Mus musculus Gpt2 – Alanine aminotransferase 2 [Q8BGT5]

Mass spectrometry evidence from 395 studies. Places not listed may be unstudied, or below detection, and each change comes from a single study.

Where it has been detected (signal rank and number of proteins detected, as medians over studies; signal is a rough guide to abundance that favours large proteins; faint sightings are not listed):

- spinal cord stem cell cultures [#330 of 4900 (1 study)]
- hepatocytes [#340 of 3900 (5 studies, 260 to 1200)]
- neural stem cells [#350 of 4000 (3 studies, 120 to 4800)]
- gastric epithelial cells [#440 of 4400 (1 study)]
- NSC-34 cells [#710 of 6300 (1 study)]
- spinal cord neural stem cells [#690 of 5400 (1 study)]
- reprogrammed hepatocytes [#590 of 3800 (1 study)]
- liver [#660 of 4300 (89 studies, middle half 500 to 840)]
- stomach [#990 of 7700 (3 studies, 980 to 3100)]
- primary hepatocytes [#870 of 4900 (2 studies, 630 to 1100)]
- quadriceps muscle [#730 of 3100 (3 studies, 420 to 1500)]
- fibroblasts [#1200 of 6400 (2 studies, 820 to 1600)]
- muscle [#910 of 3500 (2 studies, 860 to 960)]
- E0771 cells [#1200 of 6000 (1 study)]
- hepatoma cells [#1500 of 8600 (1 study)]
- rectus femoris muscle [#930 of 2700 (1 study)]
- mixed forebrain culture [#1000 of 3300 (1 study)]
- gonadal adipose tissue [#1400 of 6400 (1 study)]
- subcutaneous white adipose tissue [#1400 of 5900 (2 studies, 740 to 2000)]
- testis [#1300 of 5200 (9 studies, middle half 910 to 1400)]
- Pfa1 embryonic fibroblasts [#990 of 2800 (1 study)]
- pluripotent stem cells [#1600 of 7000 (1 study)]
- lung fibroblasts [#1600 of 7100 (1 study)]
- LM3 cells [#1600 of 5800 (1 study)]
- gastrocnemius muscle [#1200 of 3400 (4 studies, 1200 to 1400)]
- visceral adipose tissue [#1700 of 6300 (2 studies, 1300 to 2200)]
- Pfa1 cells [#1400 of 4100 (1 study)]
- mini-oocytes [#1800 of 6000 (1 study)]
- subcutaneous adipose tissue [#1800 of 6200 (2 studies, 1500 to 2100)]
- submandibular gland [#1400 of 3900 (1 study)]
- cortical astrocytes [#1900 of 6500 (1 study)]
- cortical neurons [#1800 of 5800 (6 studies, 1400 to 4100)]
- small cell lung cancer cells [#1800 of 5700 (1 study)]
- skeletal muscle [#1400 of 3300 (9 studies, middle half 1100 to 1400)]
- dorsal root ganglion [#2200 of 7900 (3 studies, 2100 to 2400)]
- C2C12 myotubes [#1500 of 3700 (4 studies, 700 to 2200)]
- tibialis anterior muscle [#1400 of 3000 (1 study)]
- cortex [#2100 of 6700 (1 study)]
- LLC cells [#1900 of 5500 (1 study)]
- kidney medullary cells [#1700 of 4200 (1 study)]
- sperm [#1700 of 4200 (3 studies, 200 to 2800)]
- astrocytes [#2200 of 6800 (2 studies, 1500 to 2800)]
- MEF cells [#1900 of 5100 (1 study)]
- ML-1 cells [#2200 of 7000 (1 study)]
- Neuro-2a cells [#2200 of 6900 (3 studies, 710 to 2700)]
- cancer-associated fibroblasts [#2000 of 5500 (1 study)]
- cortical cultures [#1800 of 4200 (1 study)]
- cortical neurons (Mus musculus with West Nile virus) [#2000 of 4800 (1 study)]
- Ba/F3 cells [#2000 of 4900 (3 studies, 1900 to 2700)]
- pancreatic epithelial cells [#2100 of 5400 (1 study)]
- GT1-7 cells [#1900 of 4200 (1 study)]
- lung adenocarcinoma cells [#2200 of 5500 (1 study)]
- N9 microglia [#2400 of 6300 (1 study)]
- hippocampal neurons [#2600 of 7300 (2 studies, 1200 to 3900)]
- gonadal white adipocytes [#2700 of 7600 (1 study)]
- retinal progenitor cells [#2100 of 4700 (1 study)]
- embryonic stem cells [#2200 of 5000 (23 studies, middle half 1500 to 2600)]
- embryonic fibroblasts [#2500 of 6500 (18 studies, middle half 2100 to 3500)]
- KPK cells [#1900 of 3700 (1 study)]
- sublingual gland [#2000 of 3900 (1 study)]
- podocytes [#2700 of 7400 (1 study)]
- KP-1 cells [#1900 of 3600 (1 study)]
- primary myoblasts [#2300 of 5000 (2 studies, 1900 to 2700)]
- mIMCD-3 cells [#2300 of 5100 (2 studies, 2100 to 2400)]
- MIN6 cells [#3000 of 8300 (1 study)]
- 3T3-L1 adipocytes [#1800 of 3000 (1 study)]
- cardiomyocytes [#2600 of 5800 (2 studies, 2100 to 3000)]
- AML12 cells [#2200 of 4100 (3 studies, 1300 to 2400)]
- full-grown oocytes [#2200 of 4200 (1 study)]
- pancreas [#2900 of 7400 (2 studies, 1800 to 4000)]
- thalamus [#3200 of 8800 (1 study)]
- C2C12 cells [#2700 of 6100 (2 studies, 2600 to 2800)]
- Y1 cells [#2000 of 3400 (1 study)]
- RAW264.7 cells [#2600 of 5700 (2 studies, 2300 to 3000)]
- gastruloids [#2500 of 5000 (1 study)]
- cortical cultures (Mus musculus with Human alphaherpesvirus 1) [#2200 of 4100 (1 study)]
- B16 cells [#2600 of 5600 (1 study)]
- epididymal white adipose tissue [#2400 of 4600 (4 studies, 1400 to 3000)]
- adipose tissue [#2800 of 6500 (1 study)]
- midbrain [#2500 of 5100 (1 study)]
- NIH-3T3 cells [#2500 of 4600 (6 studies, 1700 to 3600)]
- Hepa 1-6 cells [#2800 of 6100 (2 studies, 2300 to 3400)]
- left ventricle [#2600 of 4900 (3 studies, 2500 to 2700)]
- heart left ventricle [#2600 of 5000 (3 studies, 2400 to 2900)]
- hippocampus [#2900 of 5900 (18 studies, middle half 2600 to 3100)]
- spinal cord [#2700 of 5300 (2 studies, 2000 to 3500)]
- brain endothelial cells [#2800 of 5500 (3 studies, 2200 to 4600)]
- Th2 cells [#3200 of 7100 (1 study)]
- olfactory bulb [#2800 of 5200 (2 studies, 2100 to 3500)]
- cerebral cortex [#3200 of 6900 (6 studies, 2400 to 4200)]
- kidney [#2800 of 5200 (15 studies, middle half 2300 to 3500)]
- dentate gyrus [#2700 of 4700 (1 study)]
- IMG microglial cells [#3500 of 7700 (2 studies, 3200 to 3700)]
- B16-F10 cells [#3400 of 7400 (1 study)]
- cortical GFP-negative cells [#2700 of 4700 (1 study)]
- striatum [#3200 of 6500 (5 studies, 2600 to 3800)]
- brain [#3100 of 6000 (22 studies, middle half 2600 to 3600)]
- brainstem [#2800 of 5000 (2 studies, 1800 to 3800)]
- diaphragm [#3200 of 6100 (1 study)]
- tenocytes [#3200 of 6200 (1 study)]
- CGR8 cells [#3200 of 6000 (1 study)]
- right atrium [#3100 of 5500 (2 studies, 2500 to 3700)]
- nucleus accumbens [#3100 of 5400 (1 study)]
- sciatic nerve [#3500 of 6700 (4 studies, 2200 to 4400)]
- corpus callosum [#3100 of 5100 (2 studies, 2800 to 3300)]
- right ventricle [#3000 of 4900 (2 studies, 3000 to 3100)]
- prefrontal cortex [#3300 of 5600 (4 studies, 2600 to 4100)]
- left atrium [#3200 of 5300 (2 studies, 2600 to 3800)]
- MutuDC cells [#3200 of 5200 (1 study)]
- iKras PDAC cells [#3200 of 5100 (1 study)]
- heart [#3400 of 5900 (7 studies, 1300 to 5000)]
- kidney tubules [#3500 of 6100 (2 studies, 3200 to 3800)]
- muscle stem cells [#3800 of 6900 (1 study)]
- forebrain [#4000 of 7600 (1 study)]
- hypothalamus [#3900 of 7100 (3 studies, 3000 to 4400)]
- pancreatic cancer cells [#3900 of 7100 (1 study)]
- MH22a cells [#3700 of 6300 (1 study)]
- soleus muscle [#3300 of 5000 (3 studies, 1000 to 3500)]
- BV-2 cells [#4000 of 7100 (2 studies, 2800 to 5200)]
- femur [#3700 of 6200 (1 study)]
- colon epithelium (Mus musculus with Citrobacter rodentium) [#3800 of 6300 (1 study)]
- colon epithelial cells [#3600 of 5800 (4 studies, 2600 to 4400)]
- embryo head [#4200 of 7400 (1 study)]
- neuroblastoma tumor [#4400 of 8200 (2 studies, 4000 to 4900)]
- anterior presomitic mesoderm [#4200 of 7500 (1 study)]
- liver sinusoidal endothelial cells [#4000 of 6500 (1 study)]
- cerebellum [#4100 of 6600 (5 studies, 3900 to 4300)]
- somites [#4400 of 7500 (1 study)]
- large intestine [#4300 of 7300 (1 study)]
- immortalized bone marrow-derived macrophages [#4000 of 6300 (1 study)]
- intestinal epithelial cells [#4400 of 7300 (1 study)]
- primary neurons [#5000 of 9200 (1 study)]
- head [#4000 of 5800 (1 study)]
- posterior presomitic mesoderm [#4600 of 7400 (1 study)]
- CD8+ T cells [#4700 of 7700 (3 studies, 1100 to 4700)]
- ovary [#5000 of 7900 (1 study)]
- B cells [#5000 of 7500 (1 study)]
- brown adipose tissue [#5200 of 7900 (1 study)]
- bone marrow-derived macrophages [#5400 of 7800 (1 study)]
- colon [#5900 of 8800 (3 studies, 1300 to 6400)]

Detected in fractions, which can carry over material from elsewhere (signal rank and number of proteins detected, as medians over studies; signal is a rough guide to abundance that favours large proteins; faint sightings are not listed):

- brain microvessels, microvascular fragments [#86 of 9100 (1 study)]
- brown adipocytes, mitochondria [#300 of 3200 (1 study)]
- liver, extracellular matrix [#330 of 2800 (1 study)]
- liver, mitochondria [#300 of 2000 (7 studies, 160 to 740)]
- skeletal muscle, mitochondria [#220 of 1000 (1 study)]
- gastrocnemius muscle, soluble fraction [#500 of 4300 (1 study)]
- liver, cytoplasm [#640 of 6600 (1 study)]
- primary hepatocytes, insoluble fraction [#480 of 2200 (1 study)]
- liver, nuclear extract [#1000 of 6500 (1 study)]
- liver, membranes [#920 of 3500 (1 study)]
- GT1-7 cells, light organelle pellet [#1000 of 3500 (1 study)]
- heart left ventricle, soluble fraction [#1500 of 5500 (1 study)]
- C2C12 cells, cytoplasm [#1700 of 6900 (1 study)]

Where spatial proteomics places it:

- mitochondrion [cortical neurons, primary neurons, liver, E14TG2a cells]

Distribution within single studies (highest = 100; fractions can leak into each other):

- liver mitochondria 100, kidney mitochondria 4, brown adipose tissue mitochondria 1, heart mitochondria 1
- left ventricle 100, right ventricle 66, right atrium 47, left atrium 38
- liver 100, brain 25, kidney 14
- kidney 100
- liver 100, kidney 25, brain 25
- liver 100, stomach 90, gonadal adipose tissue 56, skeletal muscle 54, down to lung 6
- dorsal root ganglion 100, dorsal spinal cord 63, sciatic nerve 46, paw skin 14
- fractions of 4T1 cells: blebbisomes 100, 2800 g pellet 51, motile vesicles 42, large extracellular vesicles 18

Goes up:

- B cells purified from lymph nodes of adult C57BL/6 mice; anti-IgM + anti-CD40 + IL-4 (40 h) vs naive: quantified only in IgM + CD40 + IL-4 (n=3)
- B cells purified from lymph nodes of adult C57BL/6 mice; anti-IgM + IL-4 (40 h) vs naive: quantified only in IgM + IL-4 (n=3)
- mouse C2C12 myoblast cells; Psme3 siRNA vs control luciferase siRNA: 1.6x (n=2)
- primary CD4+ T cells from mice transduced with an empty vector; CD3/CD28 activation for 48 h vs non-stimulated, empty vector: 1.8x (n=4)
- CD8+ T cells from wild-type mice; CD3/CD28 stimulation for 48 h vs not stimulated, Foxk1 knockout: quantified only in KO 48 h (n=4)
- cerebellar synaptosomes of postnatal day 14 mice; Cstb knockout vs wild type: 2.7x (n=5)
- corpus callosum of mice; lysolecithin lesion at 7 dpi vs no injection: 1.7x (n=4)
- astrocytes cultured from postnatal cerebral cortex of C57BL/6J mice; EGF + bFGF vs bFGF alone (10-day culture): 2.4x (n=4)
- mouse embryonic fibroblasts and early iPSC colonies during reprogramming with Yamanaka factors; day 3 vs day 0 of reprogramming, wild-type: 2.5x (n=3)
- mouse embryonic fibroblasts and early iPSC colonies during reprogramming with Yamanaka factors; day 3 vs day 0 of reprogramming, CYLD-deficient: 2.4x (n=3)
- TRF2ts Trf2-/-;p53-/- mouse embryonic fibroblasts; LB100 vs control shRNA without drug, both after 3 h telomere uncapping at 37 °C: 2.1x (n=3)
- mouse embryonic stem cells (E14TG2a) differentiated towards epiblast-like cells; 72 h of epiblast-like cell induction vs untreated: 1.8x (n=4)
- 46C mouse embryonic stem cells; 2i + LIF medium vs serum + LIF medium: 1.6x (n=2)
- mouse E14 embryonic stem cells cultured without feeders; hypoxia (2% O2, 7 days) vs normoxia (20% O2): 1.8x (n=2)
- mouse EPP2 pancreatic cancer cells with doxycycline-induced Cas9; Elp3 knockout vs control, both DMSO: 2.8x (n=5)
- mouse EPP2 pancreatic cancer cells with doxycycline-induced Cas9; Ctu1 knockout vs control, both with 50 nM rapamycin: 3.6x (n=5)
- mouse EPP2 pancreatic cancer cells with doxycycline-induced Cas9; Elp3 knockout vs control, both with 50 nM rapamycin: 3.8x (n=5)
- gastrocnemius muscle of adult male mice; muscle-specific Taz knockout vs wild type, both on high-fat control diet: 1.9x (n=5)
- gastrocnemius muscle of adult male mice; muscle-specific Taz knockout vs wild type, both on high-fat diet with fish oil: 1.7x (n=4)
- ultrapure mitochondria isolated from hearts of 17-week-old mice; Ssbp1 knockout vs control: 1.3x (n=5)
- Percoll-purified mitochondria from hearts of mice; Lrpprc knockout vs control at 7 weeks of age: 1.6x (n=4)
- kidney of C57BL/6J mice; 4 weeks vs 1 week of age: 3.4x (n=10)
- Slc33a1 knockout KPK mouse lung cancer cells; Slc33a1 knockout with empty vector vs Slc33a1 cDNA add-back: 3.3x (n=3)
- liver tissue of adult male C57BL/6N mice on a chow diet; IMT vs vehicle, both on a chow diet: 1.6x (n=3)
- liver tissue of adult male C57BL/6N mice on a high-fat diet; IMT vs vehicle, both on a high-fat diet: 1.7x (n=3)
- liver of C57BL/6J mice; 4 weeks vs 1 week of age: 20x (n=10)
- liver of mice; liver-specific Lonp1 knockout vs wild type: 4.3x (n=3)
- liver of mice; long-acting glucagon analogue vs vehicle, chow diet: 2x (n=4)
- liver of mice; high-fat diet vs low-fat diet: 1.7x (n=5)
- allograft tumors of mouse melanoma cells grown in C57BL/6 mice; Ndufs4 knockout vs non-targeting control: 2.5x (n=4)
- oocyte-like cells (mini-oocytes) induced in culture from mouse embryonic stem cells vs fully grown oocytes collected from ovaries of mice; 4F mini-oocytes (day 21) vs in vivo fully grown oocytes: 2x (n=3)
- NIH3T3 mouse fibroblast stable clones expressing human Erk1; day 3 vs day 1 after plating, Erk1 R84H: 2x (n=3)
- oocytes isolated from mouse ovaries; postnatal day 5 vs day 2: 1.8x (n=6)
- primary hepatocytes isolated from liver of adult male C57BL/6NTac mice and 2D-cultured vs liver of adult male C57BL/6NTac mice; 24 h 2D culture of primary hepatocytes vs whole liver: 3.8x (n=8)
- YFP-high sorted Purkinje neurons of mice; Mfn2 knockout vs control, at 8 weeks: 2.4x (n=3)

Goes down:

- splenic follicular B cells from mice, sorted and activated in culture with anti-IgM and IL-4 for 24 h; Myc knockout vs control: 2.3x (n=3)
- primary CD4+ T cells from mice transduced with a Foxk1 vector vs primary CD4+ T cells from mice transduced with an empty vector; FOXK1 overexpression vs empty vector, both activated with CD3/CD28 for 48 h: 1.6x (n=4)
- EpCAM+ colonic epithelial cells sorted from distal colon of C57BL/6 mice; wild-type C. rodentium-attached cells (6 dpi) vs uninfected: 2x (n=3)
- EpCAM+ colonic epithelial cells sorted from distal colon of C57BL/6 mice; CRM12 C. rodentium-attached cells (6 dpi) vs uninfected: 1.6x (n=3)
- mouse embryonic stem cells (E14TG2a) differentiated towards epiblast-like cells; 24 h of epiblast-like cell induction vs untreated: 1.7x (n=4)
- epididymal visceral white adipose tissue of mice; 8 weeks high-fat diet vs 8 weeks regular chow: 31x (n=5)
- epididymal visceral white adipose tissue of mice; 4 weeks high-fat diet then 4 weeks chow vs 8 weeks regular chow: 13x (n=5)
- heart of C57BL/6N mice; CAG-TFAM overexpression vs control: 7x (n=4)
- NP-40 soluble fraction of left ventricles of 14-17 week old mice; Rbm20 R636Q knock-in vs wild type: 1.3x (n=6)
- intestinal epithelial cells isolated from the colon of mice; wild-type Citrobacter rodentium infection vs uninfected: 2.1x (n=2)
- kidney of adult male C57BL/6 mice; sepsis-associated acute kidney injury vs sepsis without kidney injury, both 24 h after LPS: 1.8x (n=6)
- quiescent primary lung fibroblasts from mice, grown to confluence in culture; 450 mOsm/l medium vs 350 mOsm/l control, both at 37 °C: 1.4x (n=2)
- mouse MBEC4 brain microvascular endothelial cells; GCN2iB vs DMSO, in normal arginine medium: 2.1x (n=3)
- mouse MBEC4 brain microvascular endothelial cells; GCN2iB vs DMSO, in low arginine medium: 2.1x (n=3)
- mouse NIH-3T3 fibroblasts; valinomycin vs vehicle: 1.6x (n=3)
- mouse NIH-3T3 fibroblasts; valinomycin with oleic acid vs valinomycin alone: 2.4x (n=3)
- pancreas of mice; cerulein-induced acute pancreatitis vs sham: 1.7x (n=6)
- prostate tissue of mice; hormone pellet (8 weeks) vs untreated: 3.1x (n=7)

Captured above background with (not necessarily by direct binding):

- APEX2 proximity-labelling streptavidin pull-downs from mouse C2C12 myoblasts; Twinkle-K320E-APEX2 vs empty vector: quantified only in K320E-APEX2 (n=3)
- benzonase-treated chromatin immunoprecipitates from formaldehyde-crosslinked liver of C57BL/6N mice; BMAL1 pull-down vs IgG control, with benzonase: 2.2x (n=4)

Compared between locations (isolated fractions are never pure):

- Mus musculus; GFP-positive interneurons vs GFP-negative cells, both from sham mice: 2.1x higher (n=6)
- Mus musculus; distal vs proximal colon epithelium: quantified only in proximal colon (n=4)
- Mus musculus; dorsal spinal cord vs dorsal root ganglia: 1.6x lower (n=6)
- Mus musculus mitochondria; kidney vs liver: 20x lower (n=5)
- Mus musculus; kidney vs brain: 1.8x lower (n=2)
- Mus musculus nuclear extract; kidney vs liver, ZT4: 11x lower (n=3)
- Mus musculus nuclear extract; kidney vs liver, ZT7: 7.9x lower (n=3)
- Mus musculus nuclear extract; kidney vs liver, ZT10: 9.7x lower (n=3)
- heart tissue of mice; left atrium vs left ventricle: 2.4x lower (n=3)
- Mus musculus mitochondria; liver vs heart: 130x higher (n=5)
- Mus musculus; liver vs brain: 3.9x higher (n=2)
- Mus musculus; liver vs brain: 4x higher (n=2)
- Mus musculus; lung vs kidney: quantified only in kidney (n=3)
- Mus musculus nuclear extract; lung vs liver, ZT7: 3.2x lower (n=3)